TG 16:0_14:0_18:0

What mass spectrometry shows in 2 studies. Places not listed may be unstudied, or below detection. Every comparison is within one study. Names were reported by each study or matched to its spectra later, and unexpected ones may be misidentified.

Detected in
  blood plasma (Homo sapiens): 1 study
  lung (Mus musculus): 1 study
  lung (Mus musculus with Mycobacterium tuberculosis): 1 study